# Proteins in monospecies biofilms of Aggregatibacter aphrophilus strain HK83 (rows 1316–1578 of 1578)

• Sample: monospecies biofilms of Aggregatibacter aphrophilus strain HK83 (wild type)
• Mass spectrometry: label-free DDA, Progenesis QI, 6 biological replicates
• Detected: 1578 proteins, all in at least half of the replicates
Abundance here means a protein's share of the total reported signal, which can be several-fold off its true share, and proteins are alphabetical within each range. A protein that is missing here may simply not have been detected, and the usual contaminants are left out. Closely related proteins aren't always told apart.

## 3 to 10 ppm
symbol,protein
amiB,N-acetylmuramoyl-L-alanine amidase
anmK,Anhydro-N-acetylmuramic acid kinase
ccmA,Cytochrome c biogenesis ATP-binding export protein CcmA
citG,Probable 2-(5''-triphosphoribosyl)-3'-dephosphocoenzyme-A synthase
coaD,Phosphopantetheine adenylyltransferase
cyaY,Iron-sulfur cluster assembly protein CyaY
dam,Site-specific DNA-methyltransferase (adenine-specific)
DOL88_00860,Uncharacterized protein
DOL88_00995,Pseudouridine synthase
DOL88_01155,AI-2E family transporter
DOL88_01565,Nitroreductase family protein
DOL88_02130,5-formyltetrahydrofolate cyclo-ligase
DOL88_02170,UPF0235 protein DOL88_02170
DOL88_02200,TetR family transcriptional regulator
DOL88_02395,Uncharacterized protein
DOL88_02410,Tautomerase
DOL88_02585,LysR family transcriptional regulator
DOL88_02695,AAA domain-containing protein
DOL88_02825,5-amino-6-(5-phospho-D-ribitylamino)uracil phosphatase YigB
DOL88_03195,Phosphotransferase
DOL88_03200,ATP-binding cassette domain-containing protein
DOL88_03215,Glycosyl transferase family 28
DOL88_03435,Sel1 repeat family protein
DOL88_03630,Na+/H+ antiporter NhaC family protein
DOL88_03695,Endopeptidase La
DOL88_03850,TIGR01619 family protein
DOL88_04010,ATP-dependent RNA helicase HrpA
DOL88_04085,MurR/RpiR family transcriptional regulator
DOL88_04235,Anaerobic C4-dicarboxylate transporter DcuC
DOL88_04385,DUF1007 family protein
DOL88_04520,Uncharacterized protein
DOL88_04700,Potassium transporter
DOL88_04770,UDP-N-acetylglucosamine-peptide N-acetylglucosaminyltransferase
DOL88_04850,ATP-grasp domain-containing protein
DOL88_05100,30S ribosomal protein S12 methylthiotransferase accessory protein YcaO
DOL88_05235,Endonuclease/exonuclease/phosphatase family protein
DOL88_05965,Sulfatase domain-containing protein
DOL88_06135,Cytochrome c-type protein
DOL88_06225,SDR family NAD(P)-dependent oxidoreductase
DOL88_06270,Hydrogenase-2 assembly chaperone
DOL88_06290,Hydrogenase 2 operon protein HybA
DOL88_06310,Tautomerase family protein
DOL88_06450,Peptidase S51
DOL88_06455,PHP domain-containing protein
DOL88_06650,Recombinase
DOL88_07290,ATP-sulfurylase large subunit
DOL88_07860,5'-deoxynucleotidase DOL88_07860
DOL88_07975,DUF4336 domain-containing protein
DOL88_08200,Uncharacterized protein
DOL88_08240,Uncharacterized protein
DOL88_08425,AraC family transcriptional regulator
DOL88_08650,Anti-sigma-E factor RseA
DOL88_08660,FAD assembly factor SdhE
DOL88_08950,Uncharacterized protein
DOL88_09370,Chorismate synthase
DOL88_09415,Aldo/keto reductase
DOL88_09670,DeoR family transcriptional regulator
DOL88_09710,UPF0761 membrane protein DOL88_09710
DOL88_09800,UPF0301 protein DOL88_09800
DOL88_10770,Acetyltransferase
DOL88_10825,Glutathionylspermidine synthase preATP-grasp family protein
DOL88_11000,Class II glutamine amidotransferase
DOL88_11100,Thiol:disulfide interchange protein DsbA/DsbL
DPV99_00785,Ribonucleoside-diphosphate reductase
DPV99_00790,Ribonucleoside-diphosphate reductase subunit alpha
DPV99_00980,Peptide ABC transporter substrate-binding protein
DPV99_01645,Aminodeoxychorismate synthase component I
DPV99_02630,Methyltransferase domain-containing protein
DPV99_04370,Lipopolysaccharide heptosyltransferase family protein
DPV99_06880,Type II/IV secretion system protein
DPV99_06905,Lipoprotein NlpI
DPV99_08185,Response regulator
DPV99_08225,Class I SAM-dependent methyltransferase
DPV99_08870,Ribonuclease T
DPV99_08935,Glycosyl transferase family 2
DPV99_09665,Sensor protein
DPV99_09875,NADH-dependent flavin oxidoreductase
DPV99_10575,Protein-tyrosine-phosphatase
folC,Dihydrofolate synthase/folylpolyglutamate synthase
folP,Dihydropteroate synthase
ftsP,Cell division protein FtsP
gdhA,Glutamate dehydrogenase
glnD,Bifunctional uridylyltransferase/uridylyl-removing enzyme
hemG,Protoporphyrinogen IX dehydrogenase [quinone]
hmuV,Hemin import ATP-binding protein HmuV
holB,DNA polymerase III subunit delta'
iscX,Protein IscX
ispH,4-hydroxy-3-methylbut-2-enyl diphosphate reductase
lamB,Maltoporin LamB
leuB,3-isopropylmalate dehydrogenase
lgt,Phosphatidylglycerol--prolipoprotein diacylglyceryl transferase
lnt,Apolipoprotein N-acyltransferase
lon,Lon protease
lpxK,Tetraacyldisaccharide 4'-kinase
lysU,Lysine--tRNA ligase
merR1_1,MerR family transcriptional regulator
metXA,Homoserine O-acetyltransferase
mfd,Transcription-repair-coupling factor
moaC,Cyclic pyranopterin monophosphate synthase
mobA,Molybdenum cofactor guanylyltransferase
moeB,Molybdopterin-synthase adenylyltransferase
murI,Glutamate racemase
mutM,Formamidopyrimidine-DNA glycosylase
NCTC5906_00686,DUF4868 domain-containing protein
NCTC5906_01717,DUF4123 domain-containing protein
NCTC5906_01722,Toxin VasX N-terminal region domain-containing protein
NCTC5906_01815,Thioredoxin 2
NCTC5908_00762,Uroporphyrinogen-III synthase
NCTC5908_00764,ATP pyrophosphate-lyase
NCTC5908_00817,Patatin-like phospholipase
NCTC5908_00891,Lipoprotein
NCTC5908_01132,Uncharacterized protein
NCTC5908_01283,DUF4123 domain-containing protein
NCTC5908_01443,DNA-binding transcriptional repressor FabR
NCTC5908_02038,NAD(P)H nitroreductase
nrfF,Formate-dependent nitrite reductase complex subunit
nth,Endonuclease III
nudC,NAD-capped RNA hydrolase NudC
plsB,Glycerol-3-phosphate acyltransferase
priA,Primosomal protein N'
priB,Primosomal replication protein N
purA,Adenylosuccinate synthetase
purK,N5-carboxyaminoimidazole ribonucleotide synthase
purN,Phosphoribosylglycinamide formyltransferase
purU,Formyltetrahydrofolate deformylase
pyrD,Dihydroorotate dehydrogenase (quinone)
qseC,Sensor protein QseC
queD,"6-carboxy-5,6,7,8-tetrahydropterin synthase"
rapA,RNA polymerase-associated protein RapA
recB,RecBCD enzyme subunit RecB
recD,RecBCD enzyme subunit RecD
recG,ATP-dependent DNA helicase RecG
recJ,Single-stranded-DNA-specific exonuclease RecJ
recN,DNA repair protein RecN
rep,ATP-dependent DNA helicase Rep
rimK,Probable alpha-L-glutamate ligase
rimN,Threonylcarbamoyl-AMP synthase
rlmD,23S rRNA (uracil(1939)-C(5))-methyltransferase RlmD
rlmE,Ribosomal RNA large subunit methyltransferase E
rlmM,Ribosomal RNA large subunit methyltransferase M
rnfC,Ion-translocating oxidoreductase complex subunit C
rnpA,Ribonuclease P protein component
rnt,Ribonuclease T
rppH,RNA pyrophosphohydrolase
rsmB,16S rRNA m5C967 methyltransferase
rsmD,Ribosomal RNA small subunit methyltransferase D
rsmI,Ribosomal RNA small subunit methyltransferase I
selD,"Selenide, water dikinase"
sixA,Phosphohistidine phosphatase sixA
smpB,SsrA-binding protein
spr,Endopeptidase
thrB,Homoserine kinase
trpF,Multifunctional fusion protein
tsaB,t(6)A37 threonylcarbamoyladenosine biosynthesis protein TsaB
ttcA,tRNA-cytidine(32) 2-sulfurtransferase
ubiB,Probable protein kinase UbiB
ubiF,FAD-dependent oxidoreductase
uvrC,UvrABC system protein C
xerD,Tyrosine recombinase XerD
ybgC,Acyl-CoA thioester hydrolase YbgC
ychJ,UPF0225 protein NCTC5908_00995
yidA,Phosphatase YidA
znuC,Zinc import ATP-binding protein ZnuC

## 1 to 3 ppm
gene,name
cas1,CRISPR-associated endonuclease Cas1
cca,Multifunctional CCA protein
diaA,DnaA initiator-associating protein diaA
dltA,D-alanine--poly(Phosphoribitol) ligase subunit 1
DOL88_00280,ABC transporter substrate-binding protein
DOL88_00510,Uncharacterized protein
DOL88_00875,Aminoglycoside adenylyltransferase
DOL88_01465,Heat shock protein 15
DOL88_01575,YdbH family protein
DOL88_01610,Uncharacterized protein conserved in bacteria
DOL88_01700,Uncharacterized protein
DOL88_02115,UPF0149 protein DOL88_02115
DOL88_02455,XRE family transcriptional regulator
DOL88_02535,Cytochrome-c peroxidase
DOL88_02680,Gfo/Idh/MocA family oxidoreductase
DOL88_02690,ATP-binding protein
DOL88_02895,Uncharacterized protein
DOL88_02965,Alpha/beta fold hydrolase
DOL88_03055,Uncharacterized protein
DOL88_03500,Maltodextrin-binding protein
DOL88_03595,Vancomycin high temperature exclusion protein
DOL88_05160,Inner membrane protein YccF
DOL88_06115,DUF560 domain-containing protein
DOL88_06170,MPT synthase subunit 2
DOL88_07090,DUF21 domain-containing protein
DOL88_07285,ATP-sulfurylase small subunit
DOL88_08345,Peptide ABC transporter substrate-binding protein
DOL88_09310,tRNA pseudouridine(55) synthase
DOL88_10335,DeoR/GlpR transcriptional regulator
DOL88_10365,Lactaldehyde reductase
DOL88_10675,Divergent polysaccharide deacetylase family protein
DOL88_10685,Sel1 repeat family protein
DOL88_10725,Patatin-like phospholipase family protein
DOL88_11435,Primosomal replication protein N
DOL88_11515,Oligopeptide ABC transporter ATP-binding protein OppF
DPV99_00425,Molybdopterin molybdenumtransferase
DPV99_01070,Exodeoxyribonuclease I
DPV99_02730,Beta-N-acetylhexosaminidase
DPV99_02785,Type II toxin-antitoxin system HipA family toxin
DPV99_03000,Aerobic respiration control sensor protein
DPV99_06305,Amino acid ABC transporter permease
DPV99_11090,ATP-binding cassette domain-containing protein
DPV99_11560,MBL fold metallo-hydrolase
dtd,D-aminoacyl-tRNA deacylase
dus_1,tRNA-dihydrouridine synthase B
fucA,L-fuculose phosphate aldolase
hemA,Glutamyl-tRNA reductase
hflD,High frequency lysogenization protein HflD homolog
kamA,EF-P post-translational modification enzyme B
leuD1,3-isopropylmalate dehydratase small subunit
mglB_2,D-galactose/ D-glucose-binding protein
mltF,Membrane-bound lytic murein transglycosylase F
NCTC5908_02290,Uncharacterized protein conserved in bacteria
oppD,ABC transporter ATP-binding protein
recO,DNA repair protein RecO
recR,Recombination protein RecR
rnd,Ribonuclease D
rplY,50S ribosomal protein L25
rpoH,RNA polymerase sigma factor RpoH
ruvA,Holliday junction ATP-dependent DNA helicase RuvA
slyX,Protein SlyX homolog
tilS,tRNA(Ile)-lysidine synthase
trpD_2,Anthranilate synthase component II
xseA,Exodeoxyribonuclease 7 large subunit
yccS,TIGR01666 family membrane protein
yccX,Acylphosphatase
yecM,Uncharacterized protein conserved in bacteria
yqcC,"Domain of uncharacterized function, DUF446"

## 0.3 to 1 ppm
gene name,protein
DOL88_01165,Adhesin
DOL88_01220,DNA repair protein RadC
DOL88_01230,Uncharacterized protein
DOL88_05345,Uncharacterized protein
DOL88_07640,1-phosphatidylinositol phosphodiesterase
DOL88_09190,Uncharacterized protein
DOL88_09340,YcgL domain-containing protein DOL88_09340
DOL88_10660,Glycoside hydrolase family 19
DPV99_02525,Uncharacterized protein
DPV99_03025,DNA repair protein RecN
DPV99_07490,DUF484 domain-containing protein
DPV99_11310,YadA_anchor domain-containing protein
gsiA_1,Glutathione import ATP-binding protein GsiA
hmrR,Copper export regulator
htpX,Protease HtpX
lipB,Octanoyltransferase
mrdB,Peptidoglycan glycosyltransferase MrdB
NCTC5906_01723,Uncharacterized protein
NCTC5908_02374,Superfamily II helicase
NCTC5908_02474,Uncharacterized conserved protein
queC,7-cyano-7-deazaguanine synthase

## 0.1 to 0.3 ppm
symbol,protein name
DOL88_00075,NLPC_P60 domain-containing protein
DOL88_08700,Pseudouridine synthase
DPV99_01260,DUF1287 domain-containing protein
DPV99_07805,DUF535 domain-containing protein
DPV99_07890,Mechanosensitive channel MscK
DPV99_10315,ADP compounds hydrolase NudE
glfT2,UDP-galactofuranosyl transferase GlfT2
purK_1,N5-carboxyaminoimidazole ribonucleotide synthase
yadA_2,Adhesin yadA
ybhF_1,Uncharacterized ABC transporter ATP-binding protein YbhF

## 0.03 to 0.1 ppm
symbol,name
mlaA,Probable phospholipid-binding lipoprotein mlaA